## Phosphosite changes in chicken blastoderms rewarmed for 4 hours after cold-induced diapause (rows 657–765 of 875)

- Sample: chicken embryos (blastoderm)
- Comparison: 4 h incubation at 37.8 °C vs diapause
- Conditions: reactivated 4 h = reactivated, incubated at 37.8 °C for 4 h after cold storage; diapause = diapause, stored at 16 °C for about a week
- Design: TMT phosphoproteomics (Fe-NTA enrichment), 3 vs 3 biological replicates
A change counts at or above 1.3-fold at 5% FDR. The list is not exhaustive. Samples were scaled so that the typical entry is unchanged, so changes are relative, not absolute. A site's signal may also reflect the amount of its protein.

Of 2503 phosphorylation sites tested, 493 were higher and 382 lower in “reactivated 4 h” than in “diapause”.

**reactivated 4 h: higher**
{"symbol": "RANBP3", "site": "S155", "accession": "A0A3Q3AQS5", "protein_name": "RAN binding protein 3", "fold_change": "1.4x", "consistent_replicates": "3/3"}
{"symbol": "EIF4G1", "site": "S594", "accession": "A0A1D5P490", "protein_name": "Eukaryotic translation initiation factor 4 gamma 1", "fold_change": "1.4x", "consistent_replicates": "3/3"}
{"symbol": "RALBP1", "site": "S644", "accession": "A0A1D5PFI9", "protein_name": "Rho-GAP domain-containing protein", "fold_change": "1.4x", "consistent_replicates": "3/3"}
{"symbol": "SRFBP1", "site": "S252", "accession": "A0A3Q2TUK9", "protein_name": "Serum response factor binding protein 1", "fold_change": "1.4x", "consistent_replicates": "3/3"}
{"symbol": "Q789F1", "site": "S262", "accession": "Q789F1", "protein_name": "Neurocrescin", "fold_change": "1.4x", "consistent_replicates": "3/3"}
{"symbol": "MLH1", "site": "S465", "accession": "A0A1D5P146", "protein_name": "DNA mismatch repair protein MLH1", "fold_change": "1.4x", "consistent_replicates": "3/3"}
{"symbol": "PRPF40A", "site": "S829+S831+S834", "accession": "F1NCE3", "protein_name": "Pre-mRNA processing factor 40 homolog A", "fold_change": "1.4x", "consistent_replicates": "3/3"}
{"symbol": "TLE3", "site": "S250+S255", "accession": "F1NDB6", "protein_name": "TLE family member 3, transcriptional corepressor", "fold_change": "1.4x", "consistent_replicates": "3/3"}
{"symbol": "GET", "site": "S291", "accession": "Q5BMR5", "protein_name": "Gonad expressed transcript", "fold_change": "1.4x", "consistent_replicates": "3/3"}
{"symbol": "THOC2", "site": "S1417", "accession": "A0A3S5ZP33", "protein_name": "THO complex 2", "fold_change": "1.4x", "consistent_replicates": "3/3"}
{"symbol": "BCL9", "site": "S35", "accession": "A0A1D5PQ44", "protein_name": "BCL9 transcription coactivator", "fold_change": "1.4x", "consistent_replicates": "3/3"}
{"symbol": "GAB1", "site": "S436", "accession": "F1NHL8", "protein_name": "GRB2 associated binding protein 1", "fold_change": "1.4x", "consistent_replicates": "3/3"}
{"symbol": "CDC20", "site": "S77", "accession": "Q5ZI36", "protein_name": "WD_REPEATS_REGION domain-containing protein", "fold_change": "1.4x", "consistent_replicates": "3/3"}
{"symbol": "SON", "site": "S1182", "accession": "A0A3Q2TXG3", "protein_name": "Uncharacterized protein", "fold_change": "1.4x", "consistent_replicates": "3/3"}
{"symbol": "EOMES", "site": "T571", "accession": "R4GH67", "protein_name": "T-box_assoc domain-containing protein", "fold_change": "1.4x", "consistent_replicates": "3/3"}
{"symbol": "A0A3Q2U2V1", "site": "S244", "accession": "A0A3Q2U2V1", "protein_name": "Uncharacterized protein", "fold_change": "1.4x", "consistent_replicates": "3/3"}
{"symbol": "C15H12orf43", "site": "S137", "accession": "A0A1L1RX41", "protein_name": "Chromosome 12 open reading frame 43", "fold_change": "1.4x", "consistent_replicates": "3/3"}
{"symbol": "CAMSAP1", "site": "S1105", "accession": "F1NV18", "protein_name": "Calmodulin regulated spectrin associated protein 1", "fold_change": "1.4x", "consistent_replicates": "3/3"}
{"symbol": "BAIAP2", "site": "S331", "accession": "A0A1D5PBT7", "protein_name": "BAI1 associated protein 2", "fold_change": "1.4x", "consistent_replicates": "3/3"}
{"symbol": "CASP8AP2", "site": "S1821", "accession": "E1BZQ5", "protein_name": "Caspase 8 associated protein 2", "fold_change": "1.4x", "consistent_replicates": "3/3"}
{"symbol": "V9GW36", "site": "S594+S600+S605+S606", "accession": "V9GW36", "protein_name": "Alpha thalassemia/mental retardation syndrome", "fold_change": "1.4x", "consistent_replicates": "3/3"}
{"symbol": "MPHOSPH10", "site": "S158+S162", "accession": "F1NC78", "protein_name": "U3 small nucleolar ribonucleoprotein protein MPP10", "fold_change": "1.4x", "consistent_replicates": "3/3"}
{"symbol": "ERBIN", "site": "S865", "accession": "A0A1D5P2M9", "protein_name": "Erbb2 interacting protein", "fold_change": "1.4x", "consistent_replicates": "3/3"}
{"symbol": "RCJMB04_5e11", "site": "T422", "accession": "Q5ZLP9", "protein_name": "TACC_C domain-containing protein", "fold_change": "1.4x", "consistent_replicates": "3/3"}
{"symbol": "THRAP3", "site": "S119", "accession": "F1NY54", "protein_name": "Uncharacterized protein", "fold_change": "1.4x", "consistent_replicates": "3/3"}
{"symbol": "EIF4ENIF1", "site": "S367+T368", "accession": "E1BTK8", "protein_name": "Eukaryotic translation initiation factor 4E nuclear import factor 1", "fold_change": "1.4x", "consistent_replicates": "3/3"}
{"symbol": "ZNF687", "site": "S218", "accession": "A0A1D5PTU9", "protein_name": "Zinc finger protein 687", "fold_change": "1.4x", "consistent_replicates": "3/3"}
{"symbol": "THRAP3", "site": "S684", "accession": "F1NY54", "protein_name": "Uncharacterized protein", "fold_change": "1.4x", "consistent_replicates": "3/3"}
{"symbol": "A0A1D5PEE5", "site": "S446", "accession": "A0A1D5PEE5", "protein_name": "", "fold_change": "1.4x", "consistent_replicates": "3/3"}
{"symbol": "RBM12B", "site": "S536", "accession": "Q5ZHZ9", "protein_name": "Uncharacterized protein", "fold_change": "1.4x", "consistent_replicates": "3/3"}
{"symbol": "PAXBP1", "site": "S159", "accession": "A0A3Q2U9Z4", "protein_name": "PAX3 and PAX7 binding protein 1", "fold_change": "1.4x", "consistent_replicates": "3/3"}
{"symbol": "THRAP3", "site": "S253", "accession": "F1NY54", "protein_name": "Uncharacterized protein", "fold_change": "1.4x", "consistent_replicates": "3/3"}
{"symbol": "NPM3", "site": "S118+S131", "accession": "A0A1D5PLH4", "protein_name": "Nucleophosmin/nucleoplasmin 3", "fold_change": "1.4x", "consistent_replicates": "3/3"}
{"symbol": "PNN", "site": "S445", "accession": "E1C2F2", "protein_name": "Pinin, desmosome associated protein", "fold_change": "1.4x", "consistent_replicates": "3/3"}
{"symbol": "RBBP8NL", "site": "S476", "accession": "A0A1L1RPV6", "protein_name": "RBBP8 N-terminal like", "fold_change": "1.4x", "consistent_replicates": "3/3"}
{"symbol": "TBC1D13", "site": "S184", "accession": "A0A1D5PZ78", "protein_name": "TBC1 domain family member 13", "fold_change": "1.4x", "consistent_replicates": "3/3"}
{"symbol": "PPIG", "site": "S353+T355", "accession": "E1C591", "protein_name": "Peptidylprolyl isomerase G", "fold_change": "1.4x", "consistent_replicates": "3/3"}
{"symbol": "DHX8", "site": "S422", "accession": "A0A1D5P3Z4", "protein_name": "DEAH-box helicase 8", "fold_change": "1.4x", "consistent_replicates": "3/3"}
{"symbol": "PPFIA1", "site": "S239+S242", "accession": "A0A1D5PZN5", "protein_name": "PTPRF interacting protein alpha 1", "fold_change": "1.4x", "consistent_replicates": "3/3"}
{"symbol": "NAF1", "site": "S38", "accession": "F1NWY4", "protein_name": "Nuclear assembly factor 1 ribonucleoprotein", "fold_change": "1.4x", "consistent_replicates": "3/3"}
{"symbol": "RCJMB04_9g1", "site": "S559", "accession": "Q5ZKS4", "protein_name": "Metastasis-associated protein MTA1", "fold_change": "1.4x", "consistent_replicates": "3/3"}
{"symbol": "DNAJC6", "site": "S505", "accession": "F1NMI2", "protein_name": "Uncharacterized protein", "fold_change": "1.4x", "consistent_replicates": "3/3"}
{"symbol": "NUMA1", "site": "S2114", "accession": "A0A1D5P7D0", "protein_name": "Uncharacterized protein", "fold_change": "1.4x", "consistent_replicates": "3/3"}
{"symbol": "MAP1S", "site": "S1033", "accession": "A0A1D5P251", "protein_name": "Microtubule associated protein 1S", "fold_change": "1.4x", "consistent_replicates": "3/3"}
{"symbol": "CEP85", "site": "S51", "accession": "A0A1D5PMR7", "protein_name": "Centrosomal protein 85", "fold_change": "1.4x", "consistent_replicates": "3/3"}
{"symbol": "UIMC1", "site": "S321", "accession": "A0A1D5PZM5", "protein_name": "Ubiquitin interaction motif containing 1", "fold_change": "1.4x", "consistent_replicates": "3/3"}
{"symbol": "AHCTF1", "site": "S1218", "accession": "A0A3Q2U0K2", "protein_name": "Uncharacterized protein", "fold_change": "1.4x", "consistent_replicates": "3/3"}
{"symbol": "CEP170", "site": "S822", "accession": "A0A3Q2U952", "protein_name": "Centrosomal protein 170", "fold_change": "1.4x", "consistent_replicates": "3/3"}
{"symbol": "NUP214", "site": "S1344", "accession": "A0A1D5PJM6", "protein_name": "Nucleoporin 214", "fold_change": "1.4x", "consistent_replicates": "3/3"}
{"symbol": "LOC101749299", "site": "S92", "accession": "A0A3Q3A8Q6", "protein_name": "Uncharacterized protein", "fold_change": "1.4x", "consistent_replicates": "3/3"}
{"symbol": "TTK", "site": "S455", "accession": "A0A3Q2UNU4", "protein_name": "TTK protein kinase", "fold_change": "1.4x", "consistent_replicates": "3/3"}
{"symbol": "MAP1B", "site": "S1471", "accession": "E1C1Q2", "protein_name": "Microtubule associated protein 1B", "fold_change": "1.4x", "consistent_replicates": "3/3"}
{"symbol": "MAP1S", "site": "T564", "accession": "A0A1D5P251", "protein_name": "Microtubule associated protein 1S", "fold_change": "1.4x", "consistent_replicates": "3/3"}
{"symbol": "MYO5A", "site": "S601", "accession": "Q02440", "protein_name": "Unconventional myosin-Va", "fold_change": "1.4x", "consistent_replicates": "3/3"}
{"symbol": "CASC3", "site": "S70+S73", "accession": "A0A1D5PBV0", "protein_name": "CASC3 exon junction complex subunit", "fold_change": "1.4x", "consistent_replicates": "3/3"}

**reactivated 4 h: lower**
{"gene": "JC7", "site": "S58+S61", "accession": "Q76MF7", "protein_name": "JC7", "fold_change": "1.3x", "consistent_replicates": "3/3"}
{"gene": "SON", "site": "T1998", "accession": "A0A3Q2TXG3", "protein_name": "Uncharacterized protein", "fold_change": "1.3x", "consistent_replicates": "3/3"}
{"gene": "SALL4", "site": "S796", "accession": "Q5F3B8", "protein_name": "Uncharacterized protein", "fold_change": "1.3x", "consistent_replicates": "3/3"}
{"gene": "EIF4B", "site": "S169", "accession": "A0A1L1RTK9", "protein_name": "Eukaryotic translation initiation factor 4B", "fold_change": "1.3x", "consistent_replicates": "3/3"}
{"gene": "STRIP1", "site": "S314", "accession": "A0A3Q3AZC4", "protein_name": "Striatin interacting protein 1", "fold_change": "1.3x", "consistent_replicates": "3/3"}
{"gene": "MAP2", "site": "T314", "accession": "A0A3Q2U4G6", "protein_name": "Microtubule-associated protein", "fold_change": "1.3x", "consistent_replicates": "3/3"}
{"gene": "SLC12A9", "site": "S18", "accession": "A0A1D5PB75", "protein_name": "Uncharacterized protein", "fold_change": "1.3x", "consistent_replicates": "3/3"}
{"gene": "SLC20A1", "site": "S271+S273", "accession": "F1P3I3", "protein_name": "Phosphate transporter", "fold_change": "1.3x", "consistent_replicates": "3/3"}
{"gene": "OPTN", "site": "S530", "accession": "Q90Z16", "protein_name": "Optineurin", "fold_change": "1.3x", "consistent_replicates": "3/3"}
{"gene": "CTNND1", "site": "S350", "accession": "A0A3Q2U7N3", "protein_name": "Catenin delta 1", "fold_change": "1.3x", "consistent_replicates": "3/3"}
{"gene": "COPS3", "site": "S423", "accession": "Q5ZJF1", "protein_name": "COP9 signalosome complex subunit 3", "fold_change": "1.3x", "consistent_replicates": "3/3"}
{"gene": "CCDC50", "site": "S341", "accession": "E1BYG9", "protein_name": "Coiled-coil domain-containing protein 50", "fold_change": "1.3x", "consistent_replicates": "3/3"}
{"gene": "MAP1B", "site": "S1350+T1355", "accession": "E1C1Q2", "protein_name": "Microtubule associated protein 1B", "fold_change": "1.3x", "consistent_replicates": "3/3"}
{"gene": "STK4", "site": "S319", "accession": "F1P4Y3", "protein_name": "Serine/threonine-protein kinase 4", "fold_change": "1.3x", "consistent_replicates": "3/3"}
{"gene": "OSBP", "site": "S243+S246", "accession": "A0A1D5PEE1", "protein_name": "Oxysterol-binding protein", "fold_change": "1.3x", "consistent_replicates": "3/3"}
{"gene": "ZC3H18", "site": "S21", "accession": "E1C1G5", "protein_name": "Zinc finger CCCH-type containing 18", "fold_change": "1.3x", "consistent_replicates": "3/3"}
{"gene": "CIAPIN1", "site": "S268", "accession": "A0A1D5P9Q2", "protein_name": "Anamorsin", "fold_change": "1.3x", "consistent_replicates": "3/3"}
{"gene": "ZNHIT6", "site": "S230", "accession": "A0A3Q2UC62", "protein_name": "Zinc finger HIT-type containing 6", "fold_change": "1.3x", "consistent_replicates": "3/3"}
{"gene": "A0A1D5PQ13", "site": "S55", "accession": "A0A1D5PQ13", "protein_name": "DSPc domain-containing protein", "fold_change": "1.3x", "consistent_replicates": "3/3"}
{"gene": "EEF2", "site": "T57", "accession": "Q90705", "protein_name": "Elongation factor 2", "fold_change": "1.3x", "consistent_replicates": "3/3"}
{"gene": "FAM21C", "site": "S281", "accession": "F1NZV4", "protein_name": "CAP-ZIP_m domain-containing protein", "fold_change": "1.3x", "consistent_replicates": "3/3"}
{"gene": "PABPC1", "site": "S636", "accession": "A0A1D5NYB2", "protein_name": "Polyadenylate-binding protein", "fold_change": "1.3x", "consistent_replicates": "3/3"}
{"gene": "APOOL", "site": "S260", "accession": "Q5ZK55", "protein_name": "MICOS complex subunit MIC27", "fold_change": "1.3x", "consistent_replicates": "3/3"}
{"gene": "PPP4R3A", "site": "S767", "accession": "F1NPW9", "protein_name": "Protein phosphatase 4 regulatory subunit 3A", "fold_change": "1.3x", "consistent_replicates": "3/3"}
{"gene": "BMP2K", "site": "T802", "accession": "E1C764", "protein_name": "BMP2 inducible kinase", "fold_change": "1.3x", "consistent_replicates": "3/3"}
{"gene": "CLTC", "site": "S67", "accession": "F1NW23", "protein_name": "Clathrin heavy chain", "fold_change": "1.3x", "consistent_replicates": "3/3"}
{"gene": "PYM1", "site": "S114", "accession": "A0A1L1RY74", "protein_name": "PYM homolog 1, exon junction complex associated factor", "fold_change": "1.3x", "consistent_replicates": "3/3"}
{"gene": "KXD1", "site": "S103", "accession": "A0A1D5NT45", "protein_name": "KxDL motif containing 1", "fold_change": "1.3x", "consistent_replicates": "3/3"}
{"gene": "MKI67", "site": "S2483", "accession": "R4GLV4", "protein_name": "FHA domain-containing protein", "fold_change": "1.3x", "consistent_replicates": "3/3"}
{"gene": "HMGA1", "site": "S92", "accession": "Q6W8X3", "protein_name": "High mobility group A1b", "fold_change": "1.3x", "consistent_replicates": "3/3"}
{"gene": "A0A3Q2TYK3", "site": "S426", "accession": "A0A3Q2TYK3", "protein_name": "Uncharacterized protein", "fold_change": "1.3x", "consistent_replicates": "3/3"}
{"gene": "P02752", "site": "S204+S205+S212+S213+S214", "accession": "P02752", "protein_name": "Riboflavin-binding protein", "fold_change": "1.3x", "consistent_replicates": "3/3"}
{"gene": "SOS1", "site": "S1260", "accession": "A0A1D5PEZ2", "protein_name": "SOS Ras/Rac guanine nucleotide exchange factor 1", "fold_change": "1.3x", "consistent_replicates": "3/3"}
{"gene": "TMEM87B", "site": "S513", "accession": "F1NI39", "protein_name": "Transmembrane protein 87A", "fold_change": "1.3x", "consistent_replicates": "3/3"}
{"gene": "PRRC2B", "site": "S986", "accession": "A0A3Q2UAD0", "protein_name": "Proline rich coiled-coil 2B", "fold_change": "1.3x", "consistent_replicates": "3/3"}
{"gene": "EIF5B", "site": "S188", "accession": "E1BVP1", "protein_name": "Tr-type G domain-containing protein", "fold_change": "1.3x", "consistent_replicates": "3/3"}
{"gene": "FLNB", "site": "S2130", "accession": "A0A1D5PXM1", "protein_name": "Uncharacterized protein", "fold_change": "1.3x", "consistent_replicates": "3/3"}
{"gene": "BMP2K", "site": "S991", "accession": "E1C764", "protein_name": "BMP2 inducible kinase", "fold_change": "1.3x", "consistent_replicates": "3/3"}
{"gene": "MICALL1", "site": "S593", "accession": "A0A3Q2TYM6", "protein_name": "Uncharacterized protein", "fold_change": "1.3x", "consistent_replicates": "3/3"}
{"gene": "JC7", "site": "S75+S82", "accession": "Q76MF7", "protein_name": "JC7", "fold_change": "1.3x", "consistent_replicates": "3/3"}
{"gene": "TSTD1", "site": "T316", "accession": "A0A3Q2TUR0", "protein_name": "Uncharacterized protein", "fold_change": "1.3x", "consistent_replicates": "3/3"}
{"gene": "FAT1", "site": "S4475", "accession": "F1NWW5", "protein_name": "FAT atypical cadherin 1", "fold_change": "1.3x", "consistent_replicates": "3/3"}
{"gene": "PLIN4", "site": "S380", "accession": "A0A1D5P6V5", "protein_name": "Perilipin", "fold_change": "1.3x", "consistent_replicates": "3/3"}
{"gene": "ARHGAP17", "site": "S706+T723", "accession": "A0A3Q2U7Q5", "protein_name": "Rho GTPase activating protein 17", "fold_change": "1.3x", "consistent_replicates": "3/3"}
{"gene": "C2CD5", "site": "S796+S799", "accession": "A0A3Q2UK14", "protein_name": "C2 calcium dependent domain containing 5", "fold_change": "1.3x", "consistent_replicates": "3/3"}
{"gene": "SDC4", "site": "Y196", "accession": "P49416", "protein_name": "Syndecan-4", "fold_change": "1.3x", "consistent_replicates": "3/3"}
{"gene": "SON", "site": "T1969", "accession": "A0A3Q2TXG3", "protein_name": "Uncharacterized protein", "fold_change": "1.3x", "consistent_replicates": "3/3"}
{"gene": "MAX", "site": "S141", "accession": "P52162", "protein_name": "Protein max", "fold_change": "1.3x", "consistent_replicates": "3/3"}
{"gene": "RCJMB04_7b18", "site": "S796", "accession": "Q5ZL93", "protein_name": "Disintegrin and metalloproteinase domain-containing protein 17", "fold_change": "1.3x", "consistent_replicates": "3/3"}
{"gene": "TNKS1BP1", "site": "S179", "accession": "A0A3Q2U400", "protein_name": "Tankyrase 1 binding protein 1", "fold_change": "1.3x", "consistent_replicates": "3/3"}
{"gene": "ATF7", "site": "T96", "accession": "A0A3Q2TVX7", "protein_name": "BZIP domain-containing protein", "fold_change": "1.3x", "consistent_replicates": "3/3"}
{"gene": "VTG3", "site": "S1039+T1045", "accession": "A0A3Q2U347", "protein_name": "Vitellogenin-3", "fold_change": "1.3x", "consistent_replicates": "3/3"}
{"gene": "DCLK1", "site": "S32", "accession": "A0A3Q2TXW7", "protein_name": "Uncharacterized protein", "fold_change": "1.3x", "consistent_replicates": "3/3"}
{"gene": "SON", "site": "S1742+S1745+S1747+S1752", "accession": "A0A3Q2TXG3", "protein_name": "Uncharacterized protein", "fold_change": "1.3x", "consistent_replicates": "3/3"}